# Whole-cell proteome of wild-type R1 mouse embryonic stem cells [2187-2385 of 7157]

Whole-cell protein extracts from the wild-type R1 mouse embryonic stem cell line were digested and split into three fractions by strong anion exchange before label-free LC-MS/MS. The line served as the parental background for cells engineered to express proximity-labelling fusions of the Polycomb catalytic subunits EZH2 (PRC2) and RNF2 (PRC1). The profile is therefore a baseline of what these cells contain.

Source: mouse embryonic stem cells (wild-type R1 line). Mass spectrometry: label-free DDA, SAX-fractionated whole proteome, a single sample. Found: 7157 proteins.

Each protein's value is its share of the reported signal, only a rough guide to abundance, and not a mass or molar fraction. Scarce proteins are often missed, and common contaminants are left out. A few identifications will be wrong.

rank	symbol	accession	protein	share (ppm)
2187	Ndufa12	Q7TMF3	NADH dehydrogenase [ubiquinone] 1 alpha subcomplex subunit 12	55
2188	Nup58	Q8R332	Nucleoporin p58/p45	55
2189	Tom1	O88746	Target of Myb1 membrane trafficking protein	55
2190	Fto	Q8BGW1	Alpha-ketoglutarate-dependent dioxygenase FTO	55
2191	Dcaf8	Q8N7N5	DDB1- and CUL4-associated factor 8	55
2192	Grb7	Q03160	Growth factor receptor-bound protein 7	55
2193	Ubp1	Q811S7	Upstream-binding protein 1	55
2194	Mrpl19	Q9D338	Large ribosomal subunit protein bL19m	55
2195	Mrpl15	Q9CPR5	Large ribosomal subunit protein uL15m	55
2196	Tp53bp1	P70399	TP53-binding protein 1	55
2197	H1f3	Q3U292	H15 domain-containing protein	55
2198	Thoc1	Q8R3N6	THO complex subunit 1	55
2199	Arpc3	Q9JM76	Actin-related protein 2/3 complex subunit 3	55
2200	Cep55	Q8BT07	Centrosomal protein of 55 kDa	55
2201	Coa7	Q921H9	Cytochrome c oxidase assembly factor 7	55
2202	Hmgcl	P38060	Hydroxymethylglutaryl-CoA lyase, mitochondrial	55
2203	Uck2	Q99PM9	Uridine-cytidine kinase 2	55
2204	H2bc26/H2bu2/H2bc21	Q8CGP0	Histone H2B type 3-B	54
2205	Myo9b	Q9QY06	Unconventional myosin-IXb	54
2206	Epcam	Q99JW5	Epithelial cell adhesion molecule	54
2207	Fblim1	Q71FD7	Filamin-binding LIM protein 1	54
2208	Cwf19l2	Q8BG79	CWF19-like protein 2	54
2209	Stag1	Q9D3E6	Cohesin subunit SA-1	54
2210	Shcbp1	Q9Z179	SHC SH2 domain-binding protein 1	54
2211	Herc1	E9PZP8	HECT-type E3 ubiquitin transferase	54
2212	Pum2	Q3UR91	Pumilio RNA-binding family member 2	54
2213	Naxe	Q8K4Z3	NAD(P)H-hydrate epimerase	54
2214	Mcm3ap	Q9WUU9	Germinal-center associated nuclear protein	54
2215	Pdcd10	Q8VE70	Programmed cell death protein 10	54
2216	Ptprf	A2A8L5	Receptor-type tyrosine-protein phosphatase F	54
2217	Tmem209	Q8BRG8	Transmembrane protein 209	54
2218	Cks1b	P61025	Cyclin-dependent kinases regulatory subunit 1	54
2219	Kif20a	P97329	Kinesin-like protein KIF20A	54
2220	M6pr	P24668	Cation-dependent mannose-6-phosphate receptor	54
2221	Mtx1	P47802	Metaxin-1	54
2222	Arhgef7	Q9ES28	Rho guanine nucleotide exchange factor 7	54
2223	Ermp1	Q3UVK0	Endoplasmic reticulum metallopeptidase 1	54
2224	Dnajc21	E9Q8D0	DnaJ homolog subfamily C member 21	53
2225	Myo1e	E9Q634	Unconventional myosin-Ie	53
2226	Gtf2h1	Q9DBA9	General transcription factor IIH subunit 1	53
2227	Pym1	Q8CHP5	Partner of Y14 and mago	53
2228	Pnpla6	Q3TRM4	Patatin-like phospholipase domain-containing protein 6	53
2229	Kpna1	Q60960	Importin subunit alpha-5	53
2230	Poglut1	Q8BYB9	Protein O-glucosyltransferase 1	53
2231	Impdh1	P50096	Inosine-5'-monophosphate dehydrogenase 1	53
2232	Nop53	Q8BK35	Ribosome biogenesis protein NOP53	53
2233	Acat1	Q8QZT1	Acetyl-CoA acetyltransferase, mitochondrial	53
2234	Larp7	Q05CL8	La-related protein 7	53
2235	Qki	Q9QYS9	KH domain-containing RNA-binding protein QKI	53
2236	Golgb1	E9QAH1	Golgin B1	53
2237	Cox7a2	P48771	Cytochrome c oxidase subunit 7A2, mitochondrial	53
2238	Gnai3	Q9DC51	Guanine nucleotide-binding protein G(i) subunit alpha-3	53
2239	Tango6	Q8C3S2	Transport and Golgi organization protein 6 homolog	53
2240	Acaa2	Q8BWT1	3-ketoacyl-CoA thiolase, mitochondrial	53
2241	Mest	Q07646	Mesoderm-specific transcript protein	53
2242	Ada	P03958	Adenosine deaminase	53
2243	Zc3h4	Q6ZPZ3	Zinc finger CCCH domain-containing protein 4	53
2244	Ctcf	Q61164	Transcriptional repressor CTCF	53
2245	Lypla2	Q9WTL7	Acyl-protein thioesterase 2	53
2246	Ankrd28	Q505D1	Serine/threonine-protein phosphatase 6 regulatory ankyrin repeat subunit A	53
2247	Zbtb8os	Q505B7	Protein archease	53
2248	Pcyox1l	Q8C7K6	Prenylcysteine oxidase 1-like	53
2249	Llph	Q9D945	Protein LLP homolog	53
2250	Babam2	Q8K3W0	BRISC and BRCA1-A complex member 2	52
2251	A0A0R4J0Y3	A0A0R4J0Y3		52
2252	Fsaf1	Q8CIL4	40S small subunit processome assembly factor 1	52
2253	Trh	Q62361	Pro-thyrotropin-releasing hormone	52
2254	Ppp1r2	Q9DCL8	Protein phosphatase inhibitor 2	52
2255	Uap1l1	Q3TW96	UDP-N-acetylhexosamine pyrophosphorylase-like protein 1	52
2256	Dis3l2	Q8CI75	DIS3-like exonuclease 2	52
2257	Ubl7	Q91W67	Ubiquitin-like protein 7	52
2258	Slc7a1	Q09143	High affinity cationic amino acid transporter 1	52
2259	Slx9	P58468	Ribosome biogenesis protein SLX9 homolog	52
2260	Smad4	P97471	Mothers against decapentaplegic homolog 4	52
2261	Ccz1	Q8C1Y8	Vacuolar fusion protein CCZ1 homolog	52
2262	Rbm22	Q8BHS3	Pre-mRNA-splicing factor RBM22	52
2263	Ndufb9	Q9CQJ8	NADH dehydrogenase [ubiquinone] 1 beta subcomplex subunit 9	52
2264	Racgap1	Q9WVM1	Rac GTPase-activating protein 1	52
2265	Pde12	Q3TIU4	2',5'-phosphodiesterase 12	52
2266	Ptpn1	P35821	Tyrosine-protein phosphatase non-receptor type 1	52
2267	Hck	P08103	Tyrosine-protein kinase HCK	52
2268	Cnot8	Q9D8X5	CCR4-NOT transcription complex subunit 8	52
2269	Gclc	P97494	Glutamate--cysteine ligase catalytic subunit	52
2270	Mrpl10	Q3TBW2	Large ribosomal subunit protein uL10m	52
2271	Chaf1a	Q9QWF0	Chromatin assembly factor 1 subunit A	52
2272	Birc5	O70201	Baculoviral IAP repeat-containing protein 5	52
2273	Rad51	Q08297	DNA repair protein RAD51 homolog 1	52
2274	Rock2	P70336	Rho-associated protein kinase 2	52
2275	Srsf9	Q9D0B0	Serine/arginine-rich splicing factor 9	52
2276	Mlh1	Q8VDI4	DNA mismatch repair protein MLH1	52
2277	Ppm1f	Q8CGA0	Protein phosphatase 1F	52
2278	Dppa2	Q9CWH0	Developmental pluripotency-associated protein 2	52
2279	Vps13c	Q8BX70	Intermembrane lipid transfer protein VPS13C	52
2280	Cenpv	Q9CXS4	Centromere protein V	52
2281	Cstf2	Q8BIQ5	Cleavage stimulation factor subunit 2	52
2282	Rdh11	Q9QYF1	Retinol dehydrogenase 11	51
2283	Gnb2	P62880	Guanine nucleotide-binding protein G(I)/G(S)/G(T) subunit beta-2	51
2284	Ddx41	Q91VN6	Probable ATP-dependent RNA helicase DDX41	51
2285	Pfdn1	Q9CWM4	Prefoldin subunit 1	51
2286	Nras	P08556	GTPase NRas	51
2287	Ptpn11	P35235	Tyrosine-protein phosphatase non-receptor type 11	51
2288	Prkaa1	Q5EG47	5'-AMP-activated protein kinase catalytic subunit alpha-1	51
2289	Zc3h14	Q8BJ05	Zinc finger CCCH domain-containing protein 14	51
2290	Nosip	Q9D6T0	Nitric oxide synthase-interacting protein	51
2291	Unc45a	Q99KD5	Protein unc-45 homolog A	51
2292	Rpf1	Q7TND5	Ribosome production factor 1	51
2293	Rab35	Q6PHN9	Ras-related protein Rab-35	51
2294	Pitpna	P53810	Phosphatidylinositol transfer protein alpha isoform	51
2295	Leo1	Q5XJE5	RNA polymerase-associated protein LEO1	51
2296	Sacm1l	Q9EP69	Phosphatidylinositol-3-phosphatase SAC1	51
2297	Nipsnap3b	Q9CQE1	Protein NipSnap homolog 3B	51
2298	Ccdc25	Q78PG9	Coiled-coil domain-containing protein 25	51
2299	Cog4	Q8R1U1	Conserved oligomeric Golgi complex subunit 4	51
2300	Usp8	Q80U87	Ubiquitin carboxyl-terminal hydrolase 8	51
2301	Cdc42bpb	Q7TT50	Serine/threonine-protein kinase MRCK beta	50
2302	Nelfcd	Q922L6	Negative elongation factor D	50
2303	Ssr1	Q9CY50	Translocon-associated protein subunit alpha	50
2304	Nqo2	Q9JI75	Ribosyldihydronicotinamide dehydrogenase [quinone]	50
2305	Cstb	Q62426	Cystatin-B	50
2306	Helb	Q6NVF4	DNA helicase B	50
2307	Msi2	Q920Q6	RNA-binding protein Musashi homolog 2	50
2308	Eml2	Q7TNG5	Echinoderm microtubule-associated protein-like 2	50
2309	Ptbp3	Q8BHD7	Polypyrimidine tract-binding protein 3	50
2310	Orc5	Q9WUV0	Origin recognition complex subunit 5	50
2311	Naa16	Q9DBB4	N-alpha-acetyltransferase 16, NatA auxiliary subunit	50
2312	Ppp6c	Q9CQR6	Serine/threonine-protein phosphatase 6 catalytic subunit	50
2313	Arhgap5	P97393	Rho GTPase-activating protein 5	50
2314	Pmvk	Q9D1G2	Phosphomevalonate kinase	50
2315	Atl3	Q91YH5	Atlastin-3	50
2316	Gab1	Q9QYY0	GRB2-associated-binding protein 1	50
2317	Appl1	Q8K3H0	DCC-interacting protein 13-alpha	50
2318	Bid	P70444	BH3-interacting domain death agonist	50
2319	Fbxo30	Q8BJL1	F-box only protein 30	49
2320	Ncapd3	Q6ZQK0	Condensin-2 complex subunit D3	49
2321	Tmed9	Q99KF1	Transmembrane emp24 domain-containing protein 9	49
2322	Eppk1	Q8R0W0	Epiplakin	49
2323	Pgrmc1	O55022	Membrane-associated progesterone receptor component 1	49
2324	N4bp2	F8VQG7	NEDD4-binding protein 2-like 2	49
2325	Ercc3	P49135	General transcription and DNA repair factor IIH helicase/translocase subunit XPB	49
2326	Bola1	Q9D8S9	BolA-like protein 1	49
2327	Pcmt1	P23506	Protein-L-isoaspartate(D-aspartate) O-methyltransferase	49
2328	Rbm12	Q8R4X3	RNA-binding protein 12	49
2329	Wdr70	Q3TWF6	WD repeat-containing protein 70	49
2330	Nsun5	Q8K4F6	28S rRNA (cytosine-C(5))-methyltransferase	49
2331	Xrcc1	Q60596	DNA repair protein XRCC1	49
2332	Dctpp1	Q9QY93	dCTP pyrophosphatase 1	49
2333	Kri1	Q8VDQ9	Protein KRI1 homolog	49
2334	Sltm	Q8CH25	SAFB-like transcription modulator	49
2335	Ankfy1	Q810B6	Rabankyrin-5	49
2336	Ist1	Q9CX00	IST1 homolog	49
2337	Gm6871	L7N1Z0	Predicted gene 6871	49
2338	Polr2g	P62488	DNA-directed RNA polymerase II subunit RPB7	49
2339	Hdgfl2	Q3UMU9	Hepatoma-derived growth factor-related protein 2	49
2340	Nanp	Q9CPT3	N-acylneuraminate-9-phosphatase	49
2341	Mdp1	Q9D967	Magnesium-dependent phosphatase 1	49
2342	Psme2	P97372	Proteasome activator complex subunit 2	49
2343	Mtx2	O88441	Metaxin-2	49
2344	Actr1b	Q8R5C5	Beta-centractin	49
2345	Sntb2	Q61235	Beta-2-syntrophin	48
2346	Slc4a1ap	E9PX68	Solute carrier family 4 (anion exchanger), member 1, adaptor protein	48
2347	Mapk3	Q63844	Mitogen-activated protein kinase 3	48
2348	Skp2	Q9Z0Z3	S-phase kinase-associated protein 2	48
2349	Hypk	Q9CR41	Huntingtin-interacting protein K	48
2350	Peg10	Q7TN75	Retrotransposon-derived protein PEG10	48
2351	Bcam	Q9R069	Basal cell adhesion molecule	48
2352	Osgep	Q8BWU5	tRNA N6-adenosine threonylcarbamoyltransferase	48
2353	Apoe	P08226	Apolipoprotein E	48
2354	Dnajb6	O54946	DnaJ homolog subfamily B member 6	48
2355	Icam1	P13597	Intercellular adhesion molecule 1	48
2356	Llgl1	Q80Y17	Lethal(2) giant larvae protein homolog 1	48
2357	Naa35	Q6PHQ8	N-alpha-acetyltransferase 35, NatC auxiliary subunit	48
2358	Slc4a7	Q8BTY2	Sodium bicarbonate cotransporter 3	48
2359	Pik3c3	Q6PF93	Phosphatidylinositol 3-kinase catalytic subunit type 3	48
2360	Ndufs7	Q9DC70	NADH dehydrogenase [ubiquinone] iron-sulfur protein 7, mitochondrial	48
2361	Pgrmc2	Q80UU9	Membrane-associated progesterone receptor component 2	48
2362	Morc2a	Q69ZX6	ATPase MORC2A	48
2363	Znrd2	P56873	Protein ZNRD2	48
2364	Gls	D3Z7P3	Glutaminase kidney isoform, mitochondrial	48
2365	Mad1l1	Q9WTX8	Mitotic spindle assembly checkpoint protein MAD1	48
2366	Dnaaf10	Q8BGF3	Dynein axonemal assembly factor 10	48
2367	Znf281	Q99LI5	Zinc finger protein 281	48
2368	Phf5a	P83870	PHD finger-like domain-containing protein 5A	47
2369	Morf4l2	Q9R0Q4	Mortality factor 4-like protein 2	47
2370	Wipi2	Q80W47	WD repeat domain phosphoinositide-interacting protein 2	47
2371	Snap47	Q8R570	Synaptosomal-associated protein 47	47
2372	Kbtbd8	Q3UQV5	Kelch repeat and BTB domain-containing protein 8	47
2373	Mrpl4	Q9DCU6	Large ribosomal subunit protein uL4m	47
2374	Dcp1a	Q91YD3	mRNA-decapping enzyme 1A	47
2375	Hagh	Q99KB8	Hydroxyacylglutathione hydrolase, mitochondrial	47
2376	Creld2	Q9CYA0	Protein disulfide isomerase Creld2	47
2377	Septin10	Q8C650	Septin-10	47
2378	Qtrt2	B8ZXI1	Queuine tRNA-ribosyltransferase accessory subunit 2	47
2379	Lsm14a	Q8K2F8	Protein LSM14 homolog A	47
2380	Tk1	P04184	Thymidine kinase, cytosolic	47
2381	Chek1	O35280	Serine/threonine-protein kinase Chk1	47
2382	Anxa5	P48036	Annexin A5	47
2383	Mrpl39	Q9JKF7	Large ribosomal subunit protein mL39	47
2384	Prrc2b	F8WHT3	Proline-rich coiled-coil 2B	47
2385	Znf512	Q69Z99	Zinc finger protein 512	47